Title: PP_1865 (ISPpu8, transposase), Pseudomonas putida

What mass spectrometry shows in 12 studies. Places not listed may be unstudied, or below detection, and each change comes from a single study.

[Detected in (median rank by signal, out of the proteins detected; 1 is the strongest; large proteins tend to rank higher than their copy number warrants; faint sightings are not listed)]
- cultured cells; #1200 of 2000 (11 studies, middle half 1000 to 1300)

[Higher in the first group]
- 24 h vs 8 h in tubes, in Pseudomonas putida KT2440 engineered strain 2595: 4.3x (n=3)
- 48 h vs 8 h in tubes, in Pseudomonas putida KT2440 engineered strain 2595: 3x (n=3)

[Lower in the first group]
- evolved strain LSM1 vs parental strain JE3692, both in high sugar mixture medium, in cells of engineered Pseudomonas putida KT2440 strains: 3.3x (n=4)
- high sugar mixture vs glucose minimal medium, evolved strain LSM1, in cells of engineered Pseudomonas putida KT2440 strains: 3x (n=4)